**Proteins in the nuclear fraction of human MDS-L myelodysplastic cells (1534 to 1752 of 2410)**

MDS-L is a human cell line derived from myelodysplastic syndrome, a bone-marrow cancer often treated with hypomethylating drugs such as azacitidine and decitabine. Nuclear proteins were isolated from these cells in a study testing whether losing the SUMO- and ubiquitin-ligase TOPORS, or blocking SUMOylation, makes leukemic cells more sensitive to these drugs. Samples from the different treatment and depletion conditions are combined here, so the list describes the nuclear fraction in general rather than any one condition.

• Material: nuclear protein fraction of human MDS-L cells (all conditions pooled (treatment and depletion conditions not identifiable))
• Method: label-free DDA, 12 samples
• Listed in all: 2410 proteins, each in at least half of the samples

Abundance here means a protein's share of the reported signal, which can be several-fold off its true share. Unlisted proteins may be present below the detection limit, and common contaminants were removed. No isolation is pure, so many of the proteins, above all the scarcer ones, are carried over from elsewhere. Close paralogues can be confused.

| gene | name | share (ppm) | detected in | annotated in |
| --- | --- | --- | --- | --- |
| NSUN2 | RNA cytosine C(5)-methyltransferase NSUN2 | 90 | 12/12 | nucleus and nucleolus |
| HSPA4L | Heat shock 70 kDa protein 4L | 89 | 12/12 | cytoplasm and nucleus |
| MDN1 | Midasin | 89 | 12/12 | nucleus and nucleolus |
| NUFIP2 | FMR1-interacting protein NUFIP2 | 89 | 9/12 | nucleus and cytoplasm |
| ASPSCR1 | Tether containing UBX domain for GLUT4 | 89 | 12/12 | endomembrane system and endoplasmic reticulum |
| SQLE | Squalene monooxygenase | 89 | 12/12 | microsome membrane and endoplasmic reticulum |
| MEX3B | RNA-binding protein MEX3B | 89 | 11/12 | nucleus and cytoplasm |
| NUDT5 | ADP-sugar pyrophosphatase | 89 | 11/12 | nucleus |
| EIF1B | Eukaryotic translation initiation factor 1b | 89 | 9/12 |  |
| LMNB2 | Lamin-B2 | 89 | 11/12 | nucleus |
| THYN1 | Thymocyte nuclear protein 1 | 89 | 12/12 | nucleus |
| HAUS6 | HAUS augmin-like complex subunit 6 | 89 | 10/12 | cytoplasm and cytoskeleton |
| SCAF11 | Protein SCAF11 | 89 | 12/12 | nucleus |
| SMAP2 | Stromal membrane-associated protein 2 | 88 | 12/12 | cytoplasm |
| CIAO2B | Cytosolic iron-sulfur assembly component 2B | 88 | 11/12 | nucleus and cytoplasm |
| AP2B1 | AP-2 complex subunit beta | 88 | 12/12 | cell membrane and membrane |
| SQOR | Sulfide:quinone oxidoreductase, mitochondrial | 88 | 12/12 | mitochondrion |
| UMPS | Uridine 5'-monophosphate synthase | 88 | 10/12 |  |
| TOP2A | DNA topoisomerase 2-alpha | 87 | 11/12 | cytoplasm and nucleus |
| MINPP1 | Multiple inositol polyphosphate phosphatase 1 | 87 | 9/12 | endoplasmic reticulum and secreted |
| RNPS1 | RNA-binding protein with serine-rich domain 1 | 87 | 12/12 | nucleus and cytoplasm |
| PYGL | Glycogen phosphorylase, liver form | 87 | 12/12 | cytoplasm and cytosol |
| TUBGCP3 | Gamma-tubulin complex component 3 | 87 | 9/12 | cytoplasm and cytoskeleton |
| SSRP1 | FACT complex subunit SSRP1 | 87 | 12/12 | nucleus and nucleolus |
| CLIC2 | Chloride intracellular channel protein 2 | 87 | 10/12 | cytoplasm and membrane |
| TBL1XR1 | F-box-like/WD repeat-containing protein TBL1XR1 | 87 | 11/12 | nucleus |
| DOK2 | Docking protein 2 | 87 | 8/12 |  |
| PDRG1 | p53 and DNA damage-regulated protein 1 | 86 | 12/12 | cytoplasm |
| MCM7 | DNA replication licensing factor MCM7 | 86 | 12/12 | nucleus and chromosome |
| ZCCHC8 | Zinc finger CCHC domain-containing protein 8 | 86 | 12/12 | nucleus and nucleoplasm |
| RPS28 | Small ribosomal subunit protein eS28 | 86 | 9/12 | cytoplasm and cytosol |
| EXOSC10 | Exosome complex component 10 | 86 | 12/12 | cytoplasm and nucleus |
| SNAP23 | Synaptosomal-associated protein 23 | 86 | 12/12 | cell membrane and synapse |
| PPIE | Peptidyl-prolyl cis-trans isomerase E | 86 | 12/12 | nucleus |
| SEC24D | Protein transport protein Sec24D | 85 | 12/12 | cytoplasmic vesicle and copii-coated vesicle membrane |
| HMGCS1 | Hydroxymethylglutaryl-CoA synthase, cytoplasmic | 85 | 11/12 | cytoplasm |
| GLG1 | Golgi apparatus protein 1 | 85 | 8/12 | Golgi and cytoplasm |
| MRPS23 | Small ribosomal subunit protein mS23 | 85 | 10/12 | mitochondrion |
| SLC25A6/SLC25A4 | ADP/ATP translocase 3 | 85 | 10/12 | mitochondrion and membrane |
| APBB1IP | Amyloid beta A4 precursor protein-binding family B member 1-interacting protein | 85 | 12/12 | cell membrane and cell projection |
| UBASH3B | Ubiquitin-associated and SH3 domain-containing protein B | 84 | 12/12 | cytoplasm and nucleus |
| ATXN10 | Ataxin-10 | 84 | 12/12 | cytoplasm and perinuclear region |
| BCKDHA | 2-oxoisovalerate dehydrogenase subunit alpha, mitochondrial | 84 | 12/12 | mitochondrion |
| ADK | Adenosine kinase | 84 | 12/12 | nucleus and cytoplasm |
| PLIN2 | Perilipin-2 | 84 | 9/12 | membrane and lipid droplet |
| EIF2B4 | Translation initiation factor eIF2B subunit delta | 84 | 10/12 | cytoplasm and cytosol |
| AK3 | GTP:AMP phosphotransferase AK3, mitochondrial | 83 | 12/12 | mitochondrion |
| TRIP4 | Activating signal cointegrator 1 | 83 | 12/12 | nucleus and cytoplasm |
| RSU1 | Ras suppressor protein 1 | 83 | 12/12 |  |
| POLR2A | DNA-directed RNA polymerase II subunit RPB1 | 83 | 12/12 | nucleus and cytoplasm |
| SART1 | U4/U6.U5 tri-snRNP-associated protein 1 | 83 | 12/12 | nucleus |
| OGDH | 2-oxoglutarate dehydrogenase complex component E1 | 83 | 12/12 | mitochondrion and nucleus |
| GIPC3 | PDZ domain-containing protein GIPC3 | 83 | 11/12 |  |
| MYH10 | Myosin-10 | 83 | 12/12 | cell projection and lamellipodium |
| UAP1 | UDP-N-acetylhexosamine pyrophosphorylase | 83 | 9/12 | cytoplasm and cytosol |
| CIRBP | Cold-inducible RNA-binding protein | 83 | 12/12 | nucleus and nucleoplasm |
| NELFB | Negative elongation factor B | 82 | 11/12 | nucleus |
| GRSF1 | G-rich sequence factor 1 | 82 | 10/12 | mitochondrion and cytoplasm |
| POLR1A | DNA-directed RNA polymerase I subunit RPA1 | 82 | 12/12 | nucleus and nucleolus |
| SEC23A | Protein transport protein Sec23A | 82 | 12/12 | cytoplasmic vesicle and copii-coated vesicle membrane |
| KIAA1143 | Uncharacterized protein KIAA1143 | 82 | 12/12 |  |
| ICAM3 | Intercellular adhesion molecule 3 | 82 | 9/12 | membrane |
| KYNU | Kynureninase | 82 | 11/12 | cytoplasm and cytosol |
| DDX18 | ATP-dependent RNA helicase DDX18 | 82 | 12/12 | nucleus and nucleolus |
| GTPBP10 | GTP-binding protein 10 | 82 | 12/12 | nucleus and nucleolus |
| DHX30 | ATP-dependent RNA helicase DHX30 | 81 | 12/12 | cytoplasm and mitochondrion |
| PDXK | Pyridoxal kinase | 81 | 12/12 | cytoplasm and cytosol |
| LEMD3 | Inner nuclear membrane protein Man1 | 81 | 12/12 | nucleus |
| RDH13 | Retinol dehydrogenase 13 | 81 | 12/12 | mitochondrion |
| PLCB2 | 1-phosphatidylinositol 4,5-bisphosphate phosphodiesterase beta-2 | 81 | 12/12 |  |
| METTL13 | eEF1A lysine and N-terminal methyltransferase | 81 | 10/12 | cytoplasm and nucleus |
| GSDMD | Gasdermin-D | 81 | 12/12 | cytoplasm and cytosol |
| AFG3L2 | Mitochondrial inner membrane m-AAA protease component AFG3L2 | 80 | 12/12 | mitochondrion |
| BIN2 | Bridging integrator 2 | 80 | 12/12 | cytoplasm and cell projection |
| IL18 | Interleukin-18 | 80 | 9/12 | cytoplasm and cytosol |
| INTS4 | Integrator complex subunit 4 | 80 | 11/12 | nucleus and cytoplasm |
| CTCF | Transcriptional repressor CTCF | 80 | 12/12 | nucleus and nucleoplasm |
| PAPOLA | Poly(A) polymerase alpha | 80 | 12/12 | cytoplasm and nucleus |
| NHEJ1 | Non-homologous end-joining factor 1 | 80 | 11/12 | nucleus and chromosome |
| STX7 | Syntaxin-7 | 80 | 10/12 | early endosome membrane |
| CMTR1 | Cap-specific mRNA (nucleoside-2'-O-)-methyltransferase 1 | 80 | 11/12 | nucleus |
| STOM | Stomatin | 80 | 11/12 | cell membrane and cytoplasm |
| TMED2 | Transmembrane emp24 domain-containing protein 2 | 80 | 12/12 | cytoplasmic vesicle membrane and cytoplasmic vesicle |
| GET3 | ATPase GET3 | 80 | 12/12 | cytoplasm and endoplasmic reticulum |
| FANCI | Fanconi anemia group I protein | 79 | 10/12 | nucleus and cytoplasm |
| RFC2 | Replication factor C subunit 2 | 79 | 10/12 | nucleus |
| SLTM | SAFB-like transcription modulator | 79 | 10/12 | nucleus |
| EXOSC7 | Exosome complex component RRP42 | 79 | 9/12 | nucleus and nucleolus |
| POLR1C | DNA-directed RNA polymerases I and III subunit RPAC1 | 79 | 11/12 | nucleus and nucleolus |
| MCTS1 | Malignant T-cell-amplified sequence 1 | 79 | 11/12 | cytoplasm |
| STRBP | Spermatid perinuclear RNA-binding protein | 79 | 12/12 | cytoplasm |
| GLO1 | Lactoylglutathione lyase | 79 | 8/12 |  |
| CDK4 | Cyclin-dependent kinase 4 | 79 | 11/12 | cytoplasm and nucleus |
| GFPT1 | Glutamine--fructose-6-phosphate aminotransferase [isomerizing] 1 | 79 | 12/12 |  |
| UQCRB | Cytochrome b-c1 complex subunit 7 | 79 | 9/12 | mitochondrion |
| PLEKHF2 | Pleckstrin homology domain-containing family F member 2 | 79 | 10/12 | early endosome membrane and endoplasmic reticulum |
| IKZF1 | DNA-binding protein Ikaros | 78 | 12/12 | nucleus and cytoplasm |
| NIBAN1 | Protein Niban 1 | 78 | 12/12 | cytoplasm and membrane |
| KIF2C | Kinesin-like protein KIF2C | 78 | 10/12 | cytoplasm and cytoskeleton |
| SRSF4 | Serine/arginine-rich splicing factor 4 | 78 | 12/12 | nucleus |
| NDUFB9 | NADH dehydrogenase [ubiquinone] 1 beta subcomplex subunit 9 | 78 | 12/12 | mitochondrion |
| FHOD1 | FH1/FH2 domain-containing protein 1 | 78 | 12/12 | cytoplasm and cytoskeleton |
| PBX2 | Pre-B-cell leukemia transcription factor 2 | 78 | 9/12 | nucleus |
| LACTB2 | Endoribonuclease LACTB2 | 78 | 10/12 | mitochondrion |
| AP3D1 | AP-3 complex subunit delta-1 | 78 | 12/12 | cytoplasm and Golgi |
| HARS1 | Histidine--tRNA ligase, cytoplasmic | 77 | 12/12 | cytoplasm |
| NFKB1 | Nuclear factor NF-kappa-B p105 subunit | 77 | 10/12 | cytoplasm and nucleus |
| TPRKB | EKC/KEOPS complex subunit TPRKB | 77 | 12/12 | cytoplasm and cytosol |
| ILKAP | Integrin-linked kinase-associated serine/threonine phosphatase 2C | 77 | 12/12 | cytoplasm |
| FNTB | Protein farnesyltransferase subunit beta | 77 | 11/12 |  |
| NPLOC4 | Nuclear protein localization protein 4 homolog | 77 | 10/12 | cytoplasm and cytosol |
| TXN2 | Thioredoxin, mitochondrial | 76 | 12/12 | mitochondrion |
| ERO1A | ERO1-like protein alpha | 76 | 8/12 | endoplasmic reticulum and Golgi |
| VAV1 | Proto-oncogene vav | 76 | 12/12 |  |
| EEA1 | Early endosome antigen 1 | 76 | 9/12 | cytoplasm and early endosome membrane |
| PRKAR2A | cAMP-dependent protein kinase type II-alpha regulatory subunit | 76 | 12/12 | cytoplasm and cell membrane |
| NUTF2 | Nuclear transport factor 2 | 76 | 6/12 | cytoplasm and cytosol |
| PEX14 | Peroxisomal membrane protein PEX14 | 76 | 12/12 | peroxisome |
| GFUS | GDP-L-fucose synthase | 76 | 7/12 |  |
| FAM241A | Uncharacterized protein FAM241A | 76 | 12/12 | membrane |
| AAAS | Aladin | 76 | 10/12 | nucleus and nuclear pore complex |
| SAAL1 | Protein SAAL1 | 76 | 12/12 | nucleus |
| SMARCE1 | SWI/SNF-related matrix-associated actin-dependent regulator of chromatin subfamily E member 1 | 76 | 11/12 | nucleus |
| CTBP1 | C-terminal-binding protein 1 | 76 | 7/12 | cytoplasm and nucleus |
| HEMGN | Hemogen | 76 | 10/12 | nucleus |
| UBAP2 | Ubiquitin-associated protein 2 | 76 | 11/12 | nucleus and chromosome |
| GFM1 | Elongation factor G, mitochondrial | 76 | 11/12 | mitochondrion |
| DDX19B | ATP-dependent RNA helicase DDX19B | 75 | 9/12 | cytoplasm and nucleus |
| OAT | Ornithine aminotransferase, mitochondrial | 75 | 9/12 | mitochondrion |
| BRD4 | Bromodomain-containing protein 4 | 75 | 12/12 | nucleus and chromosome |
| RPA1 | Replication protein A 70 kDa DNA-binding subunit | 75 | 12/12 | nucleus and pml body |
| SUPT6H | Transcription elongation factor SPT6 | 75 | 12/12 | nucleus |
| PARN | Poly(A)-specific ribonuclease PARN | 75 | 11/12 | nucleus and cytoplasm |
| RRM1 | Ribonucleoside-diphosphate reductase large subunit | 75 | 12/12 | cytoplasm |
| KYAT3 | Kynurenine--oxoglutarate transaminase 3 | 75 | 8/12 |  |
| WDR82 | WD repeat-containing protein 82 | 75 | 10/12 | nucleus and chromosome |
| IFT25 | Intraflagellar transport protein 25 homolog | 75 | 11/12 | cell projection and cilium |
| SLC27A2 | Long-chain fatty acid transport protein 2 | 74 | 12/12 | endoplasmic reticulum and peroxisome |
| PDIA4 | Protein disulfide-isomerase A4 | 74 | 12/12 | endoplasmic reticulum and melanosome |
| LENG9 | Leukocyte receptor cluster member 9 | 74 | 8/12 |  |
| NSUN5 | 28S rRNA (cytosine-C(5))-methyltransferase | 74 | 6/12 | nucleus and nucleolus |
| SEMA4D | Semaphorin-4D | 74 | 11/12 | cell membrane |
| TOMM22 | Mitochondrial import receptor subunit TOM22 homolog | 73 | 11/12 | mitochondrion |
| USP19 | Ubiquitin carboxyl-terminal hydrolase 19 | 73 | 12/12 | endoplasmic reticulum |
| ACSL3 | Fatty acid CoA ligase Acsl3 | 73 | 12/12 | mitochondrion and peroxisome |
| RAB44 | Ras-related protein Rab-44 | 73 | 12/12 | cell membrane |
| KRAS/HRAS/NRAS | GTPase KRas | 73 | 12/12 | cell membrane and endomembrane system |
| RANGAP1 | Ran GTPase-activating protein 1 | 73 | 12/12 | cytoplasm and nucleus |
| RHOT2 | Mitochondrial Rho GTPase 2 | 73 | 12/12 | mitochondrion |
| MPP1 | 55 kDa erythrocyte membrane protein | 73 | 10/12 | cell membrane and cell projection |
| PNPT1 | Polyribonucleotide nucleotidyltransferase 1, mitochondrial | 73 | 12/12 | cytoplasm and mitochondrion |
| PTPN11 | Tyrosine-protein phosphatase non-receptor type 11 | 73 | 12/12 | cytoplasm and nucleus |
| GRN | Progranulin | 73 | 8/12 | secreted and lysosome |
| RNF114 | E3 ubiquitin-protein ligase RNF114 | 73 | 9/12 | cytoplasm and nucleus |
| BAZ1B | Tyrosine-protein kinase BAZ1B | 72 | 12/12 | nucleus |
| MRPS5 | Small ribosomal subunit protein uS5m | 72 | 12/12 | mitochondrion |
| FMNL1 | Formin-like protein 1 | 72 | 12/12 | cytoplasm and cell membrane |
| TBC1D15 | TBC1 domain family member 15 | 72 | 12/12 | cytoplasm |
| POMK | Protein O-mannose kinase | 72 | 8/12 | endoplasmic reticulum |
| RARS1 | Arginine--tRNA ligase, cytoplasmic | 72 | 12/12 | cytoplasm and cytosol |
| INTS9 | Integrator complex subunit 9 | 72 | 11/12 | nucleus and cytoplasm |
| PKN1 | Serine/threonine-protein kinase N1 | 72 | 11/12 | cytoplasm and nucleus |
| RANBP3 | Ran-binding protein 3 | 72 | 11/12 | cytoplasm and nucleus |
| AKAP13 | A-kinase anchor protein 13 | 72 | 9/12 | cytoplasm and cytosol |
| CCNK | Cyclin-K | 72 | 12/12 | nucleus |
| ATP6V1H | V-type proton ATPase subunit H | 72 | 7/12 | cytoplasmic vesicle and clathrin-coated vesicle membrane |
| ZNF592 | Zinc finger protein 592 | 72 | 12/12 | nucleus |
| DAP3 | Small ribosomal subunit protein mS29 | 72 | 12/12 | mitochondrion |
| OGT | UDP-N-acetylglucosamine--peptide N-acetylglucosaminyltransferase 110 kDa subunit | 71 | 11/12 | nucleus and cytoplasm |
| BAG6 | Large proline-rich protein BAG6 | 71 | 10/12 | cytoplasm and cytosol |
| PRKCA | Protein kinase C alpha type | 71 | 12/12 | cytoplasm and cell membrane |
| NEK9 | Serine/threonine-protein kinase Nek9 | 71 | 12/12 | cytoplasm and nucleus |
| PRPF31 | U4/U6 small nuclear ribonucleoprotein Prp31 | 71 | 12/12 | nucleus and cajal body |
| HSD17B11 | Estradiol 17-beta-dehydrogenase 11 | 71 | 6/12 | endoplasmic reticulum and lipid droplet |
| GTF3C4 | General transcription factor 3C polypeptide 4 | 71 | 12/12 | nucleus |
| TBCE | Tubulin-specific chaperone E | 71 | 12/12 | cytoplasm and cytoskeleton |
| AP3B1 | AP-3 complex subunit beta-1 | 70 | 8/12 | cytoplasmic vesicle and clathrin-coated vesicle membrane |
| LSM14B | Protein LSM14 homolog B | 70 | 11/12 | cytoplasm and cytoplasmic ribonucleoprotein granule |
| STK26 | Serine/threonine-protein kinase 26 | 70 | 12/12 | cytoplasm and Golgi |
| SOS1 | Son of sevenless homolog 1 | 70 | 12/12 |  |
| STRN3 | Striatin-3 | 70 | 11/12 | cytoplasm and membrane |
| NOSIP | Nitric oxide synthase-interacting protein | 70 | 12/12 | cytoplasm and nucleus |
| DRAP1 | Dr1-associated corepressor | 70 | 10/12 | nucleus |
| SP3 | Transcription factor Sp3 | 70 | 11/12 | nucleus and pml body |
| ARID4B | AT-rich interactive domain-containing protein 4B | 70 | 7/12 | nucleus and cytoplasm |
| HMGN3 | High mobility group nucleosome-binding domain-containing protein 3 | 70 | 11/12 | nucleus |
| FARSB | Phenylalanine--tRNA ligase beta subunit | 70 | 12/12 | cytoplasm |
| DPF2 | Zinc finger protein ubi-d4 | 69 | 10/12 | nucleus and cytoplasm |
| ATP13A1 | Endoplasmic reticulum transmembrane helix translocase | 69 | 12/12 | endoplasmic reticulum |
| ACSF2 | Medium-chain acyl-CoA ligase ACSF2, mitochondrial | 69 | 12/12 | mitochondrion |
| RASSF2 | Ras association domain-containing protein 2 | 69 | 10/12 | nucleus and cytoplasm |
| RGS10 | Regulator of G-protein signaling 10 | 69 | 12/12 | cytoplasm and cytosol |
| HDAC1 | Histone deacetylase 1 | 69 | 12/12 | nucleus |
| SUGP2 | SURP and G-patch domain-containing protein 2 | 68 | 10/12 | nucleus |
| DHX36 | ATP-dependent DNA/RNA helicase DHX36 | 68 | 11/12 | nucleus and cytoplasm |
| DOCK11 | Dedicator of cytokinesis protein 11 | 68 | 11/12 |  |
| EXOSC3 | Exosome complex component RRP40 | 68 | 10/12 | cytoplasm and nucleus |
| STT3A | Dolichyl-diphosphooligosaccharide--protein glycosyltransferase subunit STT3A | 67 | 12/12 | endoplasmic reticulum |
| GNPNAT1 | Glucosamine 6-phosphate N-acetyltransferase | 67 | 10/12 | Golgi and endosome membrane |
| ACOT2/ACOT1 | Acyl-coenzyme A thioesterase 2, mitochondrial | 67 | 12/12 | mitochondrion |
| EIF2B1 | Translation initiation factor eIF2B subunit alpha | 67 | 12/12 | cytoplasm and cytosol |
| PPP2CA/PPP2CB | Serine/threonine-protein phosphatase 2A catalytic subunit alpha isoform | 67 | 12/12 | cytoplasm and nucleus |
| FES | Tyrosine-protein kinase Fes/Fps | 67 | 12/12 | cytoplasm and cytosol |
| MMTAG2 | Multiple myeloma tumor-associated protein 2 | 67 | 10/12 |  |
| RPS12 | Small ribosomal subunit protein eS12 | 67 | 12/12 | cytoplasm and nucleus |
| ARHGAP17 | Rho GTPase-activating protein 17 | 67 | 11/12 | membrane and cytoplasm |
| KPNA1 | Importin subunit alpha-5 | 67 | 11/12 | cytoplasm and nucleus |
| SRSF5 | Serine/arginine-rich splicing factor 5 | 67 | 10/12 | nucleus |
| CTSD | Cathepsin D | 67 | 10/12 | lysosome and melanosome |
| SEPHS2 | Selenide, water dikinase 2 | 67 | 12/12 |  |
| CSTF1 | Cleavage stimulation factor subunit 1 | 66 | 12/12 | nucleus |
| LZIC | Protein LZIC | 66 | 12/12 |  |
| NLN | Neurolysin, mitochondrial | 66 | 12/12 | mitochondrion and cytoplasm |
| NRDC | Nardilysin | 66 | 12/12 | mitochondrion and cell projection |
| TXNRD1 | Thioredoxin reductase 1, cytoplasmic | 66 | 12/12 | cytoplasm and nucleus |
| COPG2 | Coatomer subunit gamma-2 | 66 | 12/12 | cytoplasm and cytosol |
| RFC3 | Replication factor C subunit 3 | 66 | 12/12 | nucleus |
| NUBP2 | Cytosolic Fe-S cluster assembly factor NUBP2 | 66 | 12/12 | nucleus and cytoplasm |
| HK2 | Hexokinase-2 | 66 | 9/12 | mitochondrion and cytoplasm |